**DG 29:0**

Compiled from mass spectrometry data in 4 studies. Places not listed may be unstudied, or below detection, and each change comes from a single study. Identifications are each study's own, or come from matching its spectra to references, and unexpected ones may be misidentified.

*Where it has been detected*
  blood plasma (Homo sapiens) | 1 study
  Huh7 cells (Homo sapiens) | 1 study
  Huh-7 Lok cells (Homo sapiens) | 1 study
  sciatic nerve (Mus musculus) | 1 study
  epididymal adipose tissue (Mus musculus) | 1 study
  blood plasma (Rattus norvegicus) | 1 study